PC 14:0_22:6

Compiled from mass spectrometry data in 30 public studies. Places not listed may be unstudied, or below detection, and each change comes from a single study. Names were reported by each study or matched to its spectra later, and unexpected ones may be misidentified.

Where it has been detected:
• blood plasma (Homo sapiens) | 6 studies
• blood plasma (Mus musculus) | 3 studies
• liver (Mus musculus) | 3 studies
• heart (Mus musculus) | 2 studies
• basal ganglia (Mus musculus) | 2 studies
• cerebellum (Mus musculus) | 2 studies
• cerebral cortex (Mus musculus) | 2 studies
• hippocampus (Mus musculus) | 2 studies
• hypothalamus (Mus musculus) | 2 studies
• medulla (Mus musculus) | 2 studies
• midbrain (Mus musculus) | 2 studies
• olfactory bulb (Mus musculus) | 2 studies
• pons (Mus musculus) | 2 studies
• thalamus (Mus musculus) | 2 studies
• skeletal muscle (Danio rerio) | 1 study
• dried blood spots (Homo sapiens) | 1 study
• blood serum (Homo sapiens) | 1 study
• MCF-7 cells (Homo sapiens) | 1 study
• A549 cells (Homo sapiens) | 1 study
• MIA PaCa-2 cells (Homo sapiens) | 1 study
• HT-1080 cells (Homo sapiens) | 1 study
• kidney (Mus musculus) | 1 study
• skeletal muscle (Mus musculus) | 1 study
• bone marrow-derived macrophages (Mus musculus) | 1 study
• retina (Mus musculus) | 1 study
• embryonic fibroblasts (Mus musculus) | 1 study
• heart ventricle (Mus musculus) | 1 study
• liver tumor (Mus musculus) | 1 study
• white adipose tissue (Myotis lucifugus) | 1 study
• optic tectum (Xenopus laevis) | 1 study

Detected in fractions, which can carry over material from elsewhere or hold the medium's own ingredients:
• skeletal muscle, mitochondria (Homo sapiens) | 1 study
• heart, mitochondria (Mus musculus) | 1 study
• skeletal muscle, mitochondria (Mus musculus) | 1 study
• kidney cortex, mitochondria (Rattus norvegicus) | 1 study

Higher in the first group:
• bone marrow-derived macrophages differentiated in culture from C57BL/6J mice | TLR3 ligand (24 h) vs untreated | 1.7-fold (n=4)
• bone marrow-derived macrophages differentiated in culture from C57BL/6J mice | TLR4 ligand (24 h) vs untreated | 1.7-fold (n=4)
• ventricles of approximately 20-week-old male FVB/N mice | dnPI3K transgene (homozygous) vs non-transgenic, males | 1.7-fold (n=7)

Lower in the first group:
• atria of approximately 20-week-old female FVB/N mice | dnPI3K transgene (homozygous) vs non-transgenic, females | 1.9-fold (n=10)
• blood plasma of 26-week-old female mice | alkylglycerol diet vs standard chow, in dilated cardiomyopathy | 1.7-fold (n=7)
• blood plasma of 26-week-old female mice | alkylglycerol diet vs standard chow, in non-transgenic mice | 1.8-fold (n=11)
• blood plasma of 26-week-old male mice | alkylglycerol diet vs standard chow, in dilated cardiomyopathy | 1.6-fold (n=8)
• blood plasma of adult male FVB/NJ mice | streptozotocin-induced diabetes (16 weeks) vs non-diabetic vehicle | 2.5-fold (n=6)
• blood plasma of adult human donors | diabetic kidney disease vs healthy control | 1.6-fold (n=15)
• ventricles of 26-week-old female mice | dilated cardiomyopathy vs non-transgenic, both on standard chow | 1.6-fold (n=8)